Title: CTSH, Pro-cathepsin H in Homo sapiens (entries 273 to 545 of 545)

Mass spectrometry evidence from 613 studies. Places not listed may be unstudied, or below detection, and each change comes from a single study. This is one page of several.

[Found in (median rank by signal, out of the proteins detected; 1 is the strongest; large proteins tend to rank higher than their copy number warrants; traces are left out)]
- cerebral organoids: rank 4100 of 6900 (2 studies, 3300 to 4900)
- colorectal adenoma: rank 3900 of 6300 (2 studies, 3200 to 4600)
- Mono-Mac-6 cells: rank 3800 of 6000 (1 study)
- MDA-MB-468 cells: rank 5200 of 11000 (1 study)
- bronchial epithelial cells (Homo sapiens with Severe acute respiratory syndrome coronavirus 2): rank 3700 of 5400 (1 study)
- OCI-AML2 cells: rank 3900 of 6100 (1 study)
- BT-474 cells: rank 4500 of 8000 (2 studies, 3400 to 5700)
- Panc 10.05 cells: rank 3800 of 5500 (1 study)
- N/TERT-1 keratinocytes: rank 4200 of 6900 (1 study)
- lymphoma cell lines: rank 5000 of 9100 (1 study)
- VCaP cells: rank 4400 of 7100 (1 study)
- EOL-1 cells: rank 4000 of 5900 (1 study)
- HCT116 cells: rank 4700 of 8100 (6 studies, 3200 to 5600)
- U251 cells: rank 4300 of 6600 (2 studies, 3100 to 5500)
- H460 cells: rank 4300 of 6500 (1 study)
- H441 cells: rank 4600 of 7600 (1 study)
- OCI-AML3 cells: rank 4100 of 6000 (1 study)
- proximal tubular epithelial cells: rank 4300 of 6400 (1 study)
- luminal progenitor cells: rank 4100 of 5800 (1 study)
- mesenchymal stem cells: rank 4700 of 7500 (1 study)
- GP2d cells: rank 4300 of 6200 (1 study)
- Huh7 cells (Homo sapiens with SARS coronavirus): rank 4400 of 6500 (1 study)
- NCI-H660 cells: rank 5300 of 9500 (1 study)
- Huh7 cells: rank 4900 of 8200 (5 studies, 3400 to 5400)
- cardiac endothelial cells: rank 5200 of 8400 (1 study)
- HAP1 cells: rank 5000 of 7900 (2 studies, 4400 to 5600)
- HEK293 cells: rank 6000 of 11000 (1 study)
- MV4-11 cells: rank 5000 of 7400 (1 study)
- lung endothelial cells: rank 5400 of 8500 (1 study)
- kidney endothelial cells: rank 5500 of 8500 (1 study)
- OCI-Ly1 cells: rank 5300 of 7900 (1 study)
- HMC3 cells: rank 5400 of 8200 (1 study)
- brain endothelial cells: rank 5600 of 8500 (1 study)
- kidney tubular epithelial cells: rank 5800 of 9200 (1 study)
- endothelial colony forming cells: rank 5500 of 8300 (1 study)
- U2OS cells: rank 5900 of 9300 (2 studies, 4800 to 6900)
- SW480 cells: rank 5700 of 8200 (2 studies, 5400 to 5900)

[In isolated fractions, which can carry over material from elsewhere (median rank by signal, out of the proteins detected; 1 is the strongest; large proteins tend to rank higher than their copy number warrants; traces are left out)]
- colorectal cancer organoids, culture medium: rank 47 of 3700 (1 study)
- H3255 cells, culture medium: rank 26 of 840 (1 study)
- BxPC-3 cells, culture medium: rank 86 of 2600 (1 study)
- LNCaP cells, extracellular vesicles: rank 140 of 3800 (1 study)
- ARPE-19 cells, extracellular vesicles: rank 92 of 1700 (1 study)
- K562 cells, mitochondria insoluble fraction: rank 140 of 2700 (1 study)
- Capan-2 cells, culture medium: rank 68 of 560 (1 study)
- A431 cells, culture medium: rank 100 of 1100 (1 study)
- SUIT-2 cells, culture medium: rank 140 of 1900 (1 study)
- AsPC-1 cells, culture medium: rank 120 of 1300 (1 study)
- U937-derived macrophages, culture medium: rank 45 of 180 (1 study)
- HPDE cells, culture medium: rank 160 of 2000 (1 study)
- HT-29 cells, culture medium: rank 180 of 2200 (1 study)
- K562 cells, lysosomes: rank 240 of 3700 (1 study)
- COLO 205 cells, culture medium: rank 190 of 2200 (1 study)
- HaCaT cells, culture medium: rank 150 of 1100 (3 studies, 100 to 170)
- lung, soluble fraction: rank 220 of 2300 (1 study)
- bronchial epithelial cells, mucus: rank 290 of 4000 (1 study)
- A549 cells, late endosomes (Homo sapiens with Influenza A virus): rank 400 of 7200 (1 study)
- urine, extracellular vesicles: rank 220 of 2200 (4 studies, 100 to 420)
- HEK293T cells, lysosomes: rank 240 of 2700 (1 study)
- LS1034 cells, culture medium: rank 350 of 5700 (1 study)
- HCC4006 cells, culture medium: rank 140 of 850 (1 study)
- HNSCC cell lines, culture medium: rank 270 of 3000 (1 study)
- nasal epithelial cells, mucus: rank 320 of 4000 (1 study)
- THP-1 macrophages, culture medium: rank 180 of 1200 (1 study)
- K562 cells, mitochondria soluble fraction: rank 260 of 2200 (1 study)
- cerebrospinal fluid, bead-enriched fraction: rank 170 of 880 (1 study)
- bronchoalveolar lavage fluid, depleted of abundant proteins: rank 200 of 1200 (2 studies, 70 to 340)
- seminal plasma, extracellular vesicles: rank 170 of 720 (1 study)
- HCC4018 cells, culture medium: rank 250 of 1500 (1 study)
- HEK293T cells, culture medium: rank 260 of 1600 (1 study)
- DiFi cells, extracellular nanoparticles: rank 260 of 1300 (1 study)
- AGS cells, extracellular vesicles: rank 270 of 1400 (1 study)
- HBEC34-KT cells, culture medium: rank 520 of 5000 (1 study)
- Caco-2 cells, culture medium: rank 350 of 2100 (2 studies, 210 to 490)
- HepG2 cells, culture medium: rank 260 of 1100 (1 study)
- pancreatic cancer cell lines, culture medium: rank 420 of 2900 (2 studies, 270 to 570)
- HCC4011 cells, culture medium: rank 230 of 850 (1 study)
- MIHA cells, extracellular vesicles: rank 360 of 1800 (1 study)
- BxPC-3 cells, extracellular vesicles (Homo sapiens with Rattus norvegicus): rank 270 of 960 (1 study)
- MIA PaCa-2 cells, culture medium: rank 370 of 1800 (2 studies, 220 to 520)
- AGS cells, extracellular vesicles (Homo sapiens with Helicobacter pylori): rank 350 of 1600 (1 study)
- LoVo cells, culture medium: rank 430 of 2100 (1 study)
- pancreatic ductal adenocarcinoma cells, secretome: rank 520 of 3100 (1 study)
- myotubes, culture medium: rank 490 of 2500 (1 study)
- lung, insoluble fraction: rank 400 of 1400 (1 study)
- K562 cells, lysosomal insoluble fraction: rank 650 of 3600 (1 study)
- blood plasma, depleted of abundant proteins: rank 580 of 2200 (3 studies, 420 to 860)
- MDA-MB-468 cells, culture medium: rank 620 of 2400 (1 study)
- colorectal cancer cell lines, culture medium: rank 820 of 4100 (1 study)
- ARPE-19 cells, early endosomes: rank 690 of 2600 (1 study)
- ARPE-19 cells, late endosomes: rank 690 of 2400 (1 study)
- HCT116 cells, culture medium: rank 700 of 2500 (1 study)
- lung cancer cell lines, culture medium: rank 1000 of 4100 (1 study)
- hippocampus, lysis buffer extract: rank 1000 of 4300 (1 study)
- cancer-associated fibroblasts, culture medium: rank 1000 of 4100 (1 study)
- hippocampus, RIPA buffer extract: rank 1000 of 4200 (1 study)
- metastatic melanoma tissue, extracellular vesicles: rank 1300 of 6000 (1 study)
- SW480 cells, culture medium: rank 1200 of 5100 (1 study)
- retina, lysis buffer extract: rank 1300 of 4400 (1 study)
- A549 cells, early endosomes (Homo sapiens with Influenza A virus): rank 1700 of 7400 (1 study)

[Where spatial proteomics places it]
- nucleus (UniProt gives lysosome): NCI-H1568 cells, NCI-H2009 cells
- lysosome: U2OS cells, HEK293 cells
- nucleosol (UniProt gives lysosome): HCC827 cells

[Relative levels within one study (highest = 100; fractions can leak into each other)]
- biliary tract cancer cell lines 100, large intestine cancer cell lines 37, upper aerodigestive tract cancer cell lines 33, prostate cancer cell lines 31, down to bone cancer cell lines 6
- HCC1954 cells 100, HCC1569 cells 77, MCF7 cells 77, HCC1937 cells 73, down to BT-549 cells 35
- MCF7 cells 100, HCC38 cells 77, HCC1419 cells 77, T47D cells 67, down to MDA-MB-157 cells 34
- HCC1937 cells 100, HCC2157 cells 63, MDA-MB-468 cells 58, MDA-MB-231 cells 55, down to BT-549 cells 15
- Kupffer cells 100, hepatocytes 66, liver sinusoidal endothelial cells 3
- HT-29 cells 100, induced pluripotent stem cells 17, RKO cells 8
- SD-1 cells 100, NB4 cells 52, OCI-AML5 cells 49, MM1 cells 40, down to MV4-11 cells 5
- SH-4 cells 100, SK-MEL-3 cells 92, SK-MEL-1 cells 77, G-361 cells 74, down to A375 cells 13
- CCRF-SB cells 100, COG-LL-356h cells 97, TALL-104 cells 46, PEER cells 44, down to 380 cells 1
- CAL-33 cells 100, HEK293T cells 50, SK-N-AS cells 14, Jurkat cells 8
- vertebra 100, skull 88, pelvis 49
- stromal vascular fraction 100, white adipose tissue 33
- HepG2 cells 100, HuH-6 cells 29, SNU-182 cells 15, Huh7 cells 7, down to PLC/PRF/5 cells 1
- A431 cells 100, K562 cells 50, SK-MEL-2 cells 29, MCF7 cells 25, down to NCI-H2030 cells 9
- PANC-1 cells 100, SW1990 cells 91, HPAC cells 53, AsPC-1 cells 51, down to MIA PaCa-2 cells 4
- LNCaP cells 100, HepG2 cells 61, K562 cells 47, GAMG cells 4, down to U2OS cells 1
- HepG2 cells 100, Huh-6 cells 29, SNU-182 cells 15, Huh7 cells 7, down to PLC/PRF/5 cells 1
- NCI-H1437 cells culture medium 100, NCI-H1975 cells culture medium 40, NCI-H23 cells culture medium 2
- K562 cells 100, NOMO-1 cells 51, MOLM-16 cells 4
- fractions of MDA-MB-231 cells: large extracellular vesicles 100, small extracellular vesicles 36, blebbisomes 11, motile vesicles 10

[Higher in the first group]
- gefitinib (48 h) vs untreated, both with control siRNA, in human A431 epidermoid carcinoma cells: 1.5× (n=3)
- actinomycin D + nutlin-3a vs untreated, in human A549 lung carcinoma cells (lysate): 21× (n=3)
- about 26 weeks vs about 20 weeks of gestation, in albumin-depleted amniotic fluid from pregnant women: 1.5× (n=7)
- about 31-33 weeks vs about 20 weeks of gestation, in albumin-depleted amniotic fluid from pregnant women: 2.6× (n=7)
- about 31-33 weeks vs about 26 weeks of gestation, in albumin-depleted amniotic fluid from pregnant women: 1.6× (n=7)
- Alzheimer's disease vs age-matched controls, in angular gyrus of human brain, sarkosyl-insoluble fraction: 1.6× (n=44)
- Crohn's disease affected area vs control, in ascending colon biopsies from pediatric patients: 2.1× (n=32)
- ulcerative colitis affected area vs control, in ascending colon biopsies from pediatric patients: 2.7× (n=30)
- triple-negative breast tumor vs matched adjacent non-tumor tissue, in surgically resected breast tissue from patients with triple-negative breast cancer: 1.8× (n=9)
- SARS-CoV-2 infection vs mock, both vehicle-treated, in primary normal human bronchial epithelial cells (NHBE) grown in culture: 1.9× (n=6)
- hESC-macrophage engraftment vs no macrophages, day 3, in engineered cardiac microtissues from human embryonic stem cell-derived cardiomyocytes and fibroblasts: quantified only in Macrophage day 3 (n=7)
- 0.1% blood spike-in vs no blood, in cerebrospinal fluid from human donors: 2.9× (n=4)
- colorectal adenocarcinoma vs matched benign colonic mucosa, in colorectal adenocarcinoma tissue of colorectal cancer patients vs colonic mucosa of colorectal cancer patients: 1.6× (n=15)
- Torin vs DMSO, in cultured human cells (FamB set): 1.4× (n=4)
- embryoid body differentiation vs undifferentiated stem cells, in embryoid bodies differentiated from human HS980 embryonic stem cells vs human HS980 embryonic stem cells: 1.7× (n=3)
- late basophilic stage vs proerythroblast/early basophilic stage, in FACS-sorted erythroid cells from in vitro differentiation of human CD34+ hematopoietic stem and progenitor cells: 5× (n=4)
- polychromatophilic stage vs late basophilic stage, in FACS-sorted erythroid cells from in vitro differentiation of human CD34+ hematopoietic stem and progenitor cells: 6.5× (n=4)
- orthochromatic stage vs polychromatophilic stage, in FACS-sorted erythroid cells from in vitro differentiation of human CD34+ hematopoietic stem and progenitor cells: 3.8× (n=4)
- Alzheimer's disease (Braak 4-6) vs non-demented controls (Braak 0-3), in frontal cortex tissue homogenates from human donors: 1.6× (n=30)
- cerebral amyloid angiopathy vs non-demented controls (Braak 0-3), in frontal cortex tissue homogenates from human donors: 1.7× (n=5)
- AAV5 triple transfection (72 h) vs mock transfection, in human FreeStyle 293-F (HEK293) suspension cells: 2.2× (n=3)
- chronic heat stress 39 °C for 4 days vs 37 °C, wild type, in human HEK293T cells: 1.8× (n=3)
- chronic heat stress 39 °C for 4 days vs 37 °C, Hsp90β knockout, in human HEK293T cells: 1.7× (n=3)
- 14 days on 3D PDMS scaffolds vs day 0, in CD34-positive hematopoietic stem cells from mobilized peripheral blood of healthy donors, expanded in vitro: 3.6× (n=4)
- 10 mM FAC with copper vs untreated, in human Huh7 hepatoma cells: 1.5× (n=4)
- ulcer edge vs paired non-involved tissue, in ileal biopsies from patients with Crohn's disease: 1.7× (n=8)
- replicative senescent vs proliferative, in NP-40-soluble fraction of human IMR90 lung fibroblasts: quantified only in Senescent (n=4)
- replicative senescent vs proliferative, both ATP-supplemented, in NP-40-soluble fraction of human IMR90 lung fibroblasts: quantified only in Senescent ATP (n=4)
- DMAG-17 (3 days) vs untreated, in proliferative early-passage human IMR90 lung fibroblasts: 1.7× (n=3)
- replicative senescence vs proliferative, in human IMR90 lung fibroblasts: 2.1× (n=4)
- induced hepatocytes vs iPSCs, both control, in induced hepatocytes differentiated from human iPSCs in culture vs human induced pluripotent stem cells: 13× (n=5)
- iPSC 201B7 vs parental dermal fibroblasts, in human induced pluripotent stem cells 201B7 vs human dermal fibroblasts HDF1388 in culture: quantified only in iPSC (n=3)
- aneurysm tissue without thrombus vs control aorta, in infrarenal abdominal aorta tissue from human adults: 4.9× (n=5)
- pro-fibrotic conditions (no bFGF, higher seeding density) vs control (bFGF), in decellularized extracellular matrix deposited by iPSC-derived cardiac fibroblasts: 4× (n=3)
- day 17 of differentiation vs day 0, in human induced pluripotent stem cells differentiated into keratinocytes in culture: 3.5× (n=5)
- day 9 of differentiation vs day 0 iPSCs, in human Ff-I01 iPSCs differentiated into hepatocyte-like cells in 2D culture: 2.6× (n=3)
- day 11 of differentiation vs day 0 iPSCs, in human Ff-I01 iPSCs differentiated into hepatocyte-like cells in 2D culture: 3.9× (n=3)
- day 13 of differentiation vs day 0 iPSCs, in human Ff-I01 iPSCs differentiated into hepatocyte-like cells in 2D culture: 7.1× (n=3)
- day 17 of differentiation vs day 0 iPSCs, in human Ff-I01 iPSCs differentiated into hepatocyte-like cells in 2D culture: 19× (n=2)
- day 21 of differentiation vs day 0 iPSCs, in human Ff-I01 iPSCs differentiated into hepatocyte-like cells in 2D culture: 21× (n=3)
- apical-out suspension culture vs Matrigel culture, both in differentiation medium for 6 days, in human jejunal enteroids derived from adult stem cells: 1.8× (n=4)
- PMA vs untreated, in SNORD127-inactivated cells, in human K562 cells with SNORD127 gene inactivated: 1.7× (n=3)
- MYLIP knockdown vs non-targeting control, in lysosomes isolated by Lyso-IP from human K562 CRISPRi cells (total lysosomal extract): 1.7× (n=3)
- severe alcohol-related hepatitis vs healthy liver, in RIPA-soluble protein fraction of human liver tissue: 2.1× (n=11)
- severe alcohol-related hepatitis vs alcohol-related cirrhosis, in RIPA-soluble protein fraction of human liver tissue: 2.9× (n=12)
- apalutamide-resistant vs parental, in human LNCaP prostate cancer cells grown as 3D organoids in matrix: 1.6× (n=4)
- LNCaP prostate cancer cells vs benign RWPE-1 cells, both in MEM, in human LNCaP prostate cancer cells vs human RWPE-1 benign prostate epithelial cells: 3.7× (n=3)
- M1 macrophages vs monocytes, in monocyte-derived myeloid cells from healthy human blood donors vs monocytes from healthy human blood donors: 2.6× (n=3)
- M2 macrophages vs monocytes, in monocyte-derived myeloid cells from healthy human blood donors vs monocytes from healthy human blood donors: 1.9× (n=3)
- tamoxifen-resistant (TAMR) vs parental, both serum-starved and unstimulated, in human MCF7 breast cancer cells: 2.5× (n=3)
- IGF1 supplementation vs none, day 7 of differentiation, in primary human myotubes differentiated in culture from skeletal muscle myoblasts in serum-free medium: 1.5× (n=4)
- DOT1L inhibitor plus EZH2 inhibitor vs DMSO, in human OCI-Ly18 diffuse large B cell lymphoma cells: quantified only in Combination (n=4)
- DOT1L inhibitor plus EZH2 inhibitor vs DMSO, in human OCI-Ly8 diffuse large B cell lymphoma cells: 1.7× (n=4)
- radioresistant OE33R vs parental radiosensitive OE33P, in human OE33 oesophageal adenocarcinoma cells: 1.8× (n=4)
- day 59 duct-like organoids vs day 13 pancreatic progenitors, in pancreatic cells differentiated in vitro from human embryonic stem cell line HUES8: 4× (n=3)
- 6 h recovery vs no recovery after 1.75 mM formaldehyde, wild type, in DNA-cross-linked proteins purified (PxP) from human RPE1 cells: 2.1× (n=3)
- retinoic acid in 10% FBS for 6 days vs undifferentiated, in human SH-SY5Y neuroblastoma cells: 14× (n=3)
- retinoic acid then retinoic acid plus TPA in 10% FBS for 6 days vs undifferentiated, in human SH-SY5Y neuroblastoma cells: 8.1× (n=3)
- retinoic acid in 3% FBS for 6 days vs undifferentiated, in human SH-SY5Y neuroblastoma cells: 11× (n=3)
- retinoic acid then retinoic acid plus TPA in 3% FBS for 6 days vs undifferentiated, in human SH-SY5Y neuroblastoma cells: 8.1× (n=3)
- differentiation for 10 days vs undifferentiated, wild type, in human SH-SY5Y neuroblastoma cells: 2.3× (n=3)
- 3D culture vs 2D culture, in human SK-HEP-1 hepatocellular carcinoma cells: 1.7× (n=4)
- abrocitinib 4 weeks vs before treatment, lesional skin, in skin tape strips from adults with moderate-to-severe atopic dermatitis, abrocitinib arm: 4.5× (n=11)
- primary ciliary dyskinesia vs cystic fibrosis before therapy, in sputum of adults and adolescents: 3.5× (n=29)
- early-onset Alzheimer's disease vs age-matched cognitively unimpaired younger controls, in post-mortem middle temporal lobe grey matter from human donors: 2× (n=11)
- late-onset Alzheimer's disease vs age-matched cognitively unimpaired older controls, in post-mortem middle temporal lobe grey matter from human donors: 1.8× (n=31)
- PMA-differentiated M0 macrophages vs undifferentiated THP-1 monocytes, in PMA-differentiated human THP-1 macrophages vs human THP-1 cells: 4.1× (n=3)
- 2% DMSO vs N2B27 medium without DMSO, in human naive pluripotent stem cells differentiated in 2D culture toward trophectoderm: 1.9×
- temozolomide for 3 days vs untreated, in human U251 glioblastoma cells under continuous temozolomide treatment: 1.7× (n=5)
- temozolomide for 6 days vs untreated, in human U251 glioblastoma cells under continuous temozolomide treatment: 1.6× (n=5)
- temozolomide for 10 days vs untreated, in human U251 glioblastoma cells under continuous temozolomide treatment: 1.5× (n=5)
- temozolomide for 13 days vs untreated, in human U251 glioblastoma cells under continuous temozolomide treatment: 1.8× (n=5)
- TBXT-inhibiting DARPin D4 vs control DARPin E3_5, both with non-targeting sgRNA, in human UM-Chor1 chordoma cells expressing Cas9: 2.6× (n=3)
- recipients 4 weeks after transplantation vs donors before transplantation, in urine of people in living kidney transplantation: 1.7× (n=23)

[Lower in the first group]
- vemurafenib (24 h) vs untreated, in human A375 melanoma cells: quantified only in untreated (n=3)
- IFN-beta deltaS13 10x vs mock, in human A549 lung epithelial cells carrying an ISG15-promoter Renilla reporter (AIR cells): 1.6× (n=3)
- adrenocortical tumour vs normal adrenal tissue, in adrenal gland tissue from children: 1.5× (n=32)
- osteogenic induction for 14 days vs growth medium (day 0), mock control cells, in human ASC/TERT1 adipose-derived mesenchymal stem cells carrying an empty vector: 3.4× (n=3)
- EBV infection (2 days) vs uninfected, in primary B cells isolated from human peripheral blood and cultured: 1.8× (n=3)
- EBV infection (4 days) vs uninfected, in primary B cells isolated from human peripheral blood and cultured: 1.8× (n=3)
- SARS-CoV-2 infection (24 h) vs mock, in human Calu-3 cells: 1.6× (n=3)
- ancestral SARS-CoV-2 (7 days) vs UV-inactivated ancestral virus, in human Calu-3 lung adenocarcinoma cells: 1.5× (n=3)
- ancestral SARS-CoV-2 (7 days) vs not infected, in human Calu-3 lung adenocarcinoma cells: 1.5× (n=3)
- alpha variant SARS-CoV-2 (7 days) vs not infected, in human Calu-3 lung adenocarcinoma cells: 1.7× (n=3)
- interferon gamma (600 ng/ml, 48 h) vs DMSO vehicle control, in colorectal cancer patient-derived organoid cells expanded in culture: 2.1× (n=3)
- 3D bioreactor vs 2D plate culture, exomeres, in conditioned medium of human DiFi colorectal cancer cells: quantified only in Exomere 2D (n=3)
- 3D bioreactor vs 2D plate culture, supermeres, in conditioned medium of human DiFi colorectal cancer cells: 20× (n=3)
- invasive carcinoma vs FOXJ1-negative epithelium, in laser-microdissected epithelial cells from human fallopian tube lesions and high-grade serous carcinoma: 2.1× (n=6)
- high-irradiance blue light vs dark control, in human HaCaT keratinocytes: quantified only in control (n=3)
- chronic heat stress 39 °C for 1 day vs 37 °C, Hsp90α knockout, in human HEK293T cells: 1.5× (n=3)
- LYSET knockout vs wild type, in lysosomes purified from human HEK293T cells: 14× (n=3)
- PNPLA3-I148M vs wild-type PNPLA3, in human Hep3B hepatoma cells with endogenous PNPLA3 (HiBiT-tagged): 1.5× (n=8)
- HNF4A DNA-binding domain deletion vs wild type, at day 16, in immature hepatocytes (day 16 of differentiation) derived from human embryonic stem cells: 1.6× (n=4)
- Torin2 (24 h) vs DMSO, in human HMC3 microglial cells: 1.7× (n=3)
- MERS-CoV infection (24 h) vs mock, in human Huh7 hepatoma cells: 1.3× (n=3)
- passage 0 vs day 17 of differentiation, in human induced pluripotent stem cells differentiated into keratinocytes in culture: 9.7× (n=5)
- day 3 of neuronal differentiation vs undifferentiated iPSCs, in human KOLF2.1J iPSCs differentiated into neurons in culture: 1.8× (n=5)
- day 7 of neuronal differentiation vs undifferentiated iPSCs, in human KOLF2.1J iPSCs differentiated into neurons in culture: 3.1× (n=5)
- chronic BRAF-inhibitor resistant vs parental, both DMSO-treated, in human K029A melanoma cells: 18× (n=3)
- CDS2 knockout vs control sgRNA, in human K562 leukemia cells: 2.2× (n=4)
- ATP6V1E1 knockdown vs non-targeting control, in lysosomes isolated by Lyso-IP from human K562 CRISPRi cells (total lysosomal extract): 8.8× (n=3)
- imatinib-resistant ImR vs parental K562, both drug-free, in human K562 chronic myeloid leukemia cells and their imatinib-resistant derivative ImR: 2.2× (n=4)
- chromophobe renal cell carcinoma tumour vs adjacent healthy kidney tissue, in adjacent non-tumour kidney tissue from patients with chromophobe renal cell carcinoma: 3× (n=10)
- hepatocellular carcinoma vs intrahepatic cholangiocarcinoma on normal liver, in fresh-frozen tumour tissue from patients with liver or bile duct cancers: 5.9× (n=6)
- lung tumor vs normal tumor-adjacent tissue, in lung tissue of non-small cell lung cancer patients: 2.5× (n=25)
- squamous cell carcinoma vs adenocarcinoma, in early-stage non-small cell lung cancer tumours: 1.7× (n=32)
- large cell carcinoma vs adenocarcinoma, in early-stage non-small cell lung cancer tumours: 1.5× (n=22)
- large cell neuroendocrine carcinoma vs adenocarcinoma, in early-stage non-small cell lung cancer tumours: 2× (n=10)
- stimulation (anti-CD3/CD28, IL-12, IL-18, 18 h) vs IL-2 only, in IL-2 expanded human MAIT cells isolated from blood and cultured: 1.9× (n=4)
- long-term estrogen-deprived (LTED) vs parental, both serum-starved and unstimulated, in human MCF7 breast cancer cells: 2.7× (n=3)
- long-term estrogen-deprived (LTED) cells in their own estrogen-free medium vs parental cells in normal medium, in human MCF7 breast cancer cells: 2.5× (n=3)
- long-term estrogen deprivation vs parental regular medium, in human MCF7 breast cancer cells: 3.1× (n=3)
- palbociclib (7 days) vs DMSO, in serum-free culture medium of human MDA-MB-231 breast cancer cells: 1.5× (n=3)
- TGFb1 (20 ng/ml, 5 h) vs untreated, both with control siRNA, in conditioned medium of immortalized Duchenne muscular dystrophy human myotubes: 2× (n=3)
- SETDB1 knockdown vs control siRNA, untreated, in conditioned medium of immortalized Duchenne muscular dystrophy human myotubes: 2.8× (n=3)
- CDS2 knockout vs control sgRNA, in human NCI-H2030 lung cancer cells: 2× (n=4)
- JWJ-01-306 (5 days) vs DMSO, in human pancreatic ductal adenocarcinoma cells: 1.9× (n=3)
- KSFM vs MEM culture medium in RWPE-1 cells, in human RWPE-1 benign prostate epithelial cells: 1.9× (n=3)
- 2 days after wounding vs 1 day after wounding, in full-thickness skin biopsies from leg wounds of healthy older adults: 1.4× (n=14)
- 7 days after wounding vs 1 day after wounding, in full-thickness skin biopsies from leg wounds of healthy older adults: 1.4× (n=14)
- periprosthetic joint infection vs non-infectious arthroplasty failure, in sonicate fluid from arthroplasty components removed at revision surgery from people: 1.6× (n=24)
- chronic vs acute stimulation at day 6, in in vitro stimulated primary human T cells: 4.2× (n=3)
- chronic vs acute stimulation at day 8, in in vitro stimulated primary human T cells: 8.9× (n=3)
- MVA infection (12 h) vs mock-infected (12 h), in PMA-differentiated human THP-1 macrophages: 1.4× (n=2)
- BAP1 overexpression vs control, in trophoblast organoids derived from human trophoblast stem cells: 1.6× (n=3)
- July vs December sampling, in 0.2 µm-filtered soluble fraction of 24-h composite wastewater from the inlets of 10 wastewater treatment plants in Catalonia: 10× (n=10)

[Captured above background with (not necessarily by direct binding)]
- TMEM192-HA Lyso-IP of wild type cells vs cells without HA tag, in anti-HA Lyso-IP from human ARPE19 cells: 67× (n=4)
- x-alk-TA probe with UV vs without UV, in neutravidin pull-downs of clicked probe-labeled proteins from human epithelial cancer cells: quantified only in x-alk-TA UV (n=4)
- TMEM192-3xHA vs TMEM192-2xFLAG IP, in parental cells, in lysosome immunoprecipitations from human 293T cells expressing tagged TMEM192: quantified only in PAR HA LysoIP (n=4)
- TMEM192-3xHA vs TMEM192-2xFLAG IP, in TECPR2 mutant cells, in lysosome immunoprecipitations from human 293T cells expressing tagged TMEM192: quantified only in MUT HA LysoIP (n=4)
- 673A-MA probe pull-down vs DMSO no-probe control, in streptavidin pull-downs from human cells with doxycycline-induced NRAS Q61R expression after 14 days of senescence induction: quantified only in 673A-MA probe (n=4)
- 3D spheres enriched for cancer stem cells vs adherent 2D culture, in primary high-grade serous ovarian cancer cells derived from patient ascites and cultured ex vivo: 6.8× (n=10)

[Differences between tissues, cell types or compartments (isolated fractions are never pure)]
- late vs early endosomes, infected without amphotericin B, in Homo sapiens A549 cells: 6.8× higher (n=3)
- density fraction 4 (endo-lysosomal-enriched EVs) vs fraction 1 (plasma membrane-enriched EVs), in extracellular vesicles isolated by density gradient from postmortem brain tissue of individuals with Alzheimer's disease: 1.5× lower (n=8)
- density fraction 7 (mitochondria-enriched EVs) vs fraction 4 (endo-lysosomal-enriched EVs), in extracellular vesicles isolated by density gradient from postmortem brain tissue of individuals with Alzheimer's disease: 1.8× lower (n=8)
- density fraction 8 vs fraction 1, in extracellular vesicles isolated by density gradient from postmortem brain tissue of individuals with Alzheimer's disease: 5.7× lower (n=5)
- MAIT cells vs non-MAIT CD3+ T cells, in FACS-sorted T cell populations from peripheral blood of healthy adult volunteers: quantified only in MAIT cells (n=3)
- MAIT cells vs non-MAIT CD8+ T cells, in FACS-sorted T cell populations from peripheral blood of healthy adult volunteers: quantified only in MAIT cells (n=3)
- nucleus vs cytosol, resting cells, in Homo sapiens CD4+ T cells: 2× lower (n=3)
- membrane/organelle fraction vs cytosol, resting cells, in Homo sapiens CD4+ T cells: 2× lower (n=3)
- FOXJ1-positive vs FOXJ1-negative epithelium, in laser-microdissected epithelial cells from human fallopian tube lesions and high-grade serous carcinoma: 1.6× higher (n=25)
- hepatic stellate cells vs hepatocytes, in Homo sapiens: quantified only in Hepatocytes (n=3)
- HT-29 cells vs iPSCs, in Homo sapiens: 6× higher (n=3)
- liver sinusoidal endothelial cells vs hepatocytes, in Homo sapiens: 16× lower (n=3)
- low-density vs normal-density neutrophils, both from G-CSF-treated donors, in Homo sapiens: 12× lower (n=6)
- blood vessels vs alveoli, in laser-microdissected formalin-fixed paraffin-embedded lung sections from people with idiopathic pulmonary fibrosis: 5.7× lower (n=3)
- MoVes vs small EVs, in extracellular vesicles from human MDA-MB-231 breast cancer cells: 3.5× lower (n=3)
- PC3 vs 22RV1 cells, both vehicle controls in full medium, in Homo sapiens: 4.4× lower (n=2)
- skull vs pelvis, in Homo sapiens: 1.6× higher (n=15)
- fibroblast-like synoviocytes vs mesenchymal stromal cells, in Homo sapiens: quantified only in FLS (n=5)
- whole adipose tissue vs stromal vascular fraction, in Homo sapiens: 2.5× lower (n=7)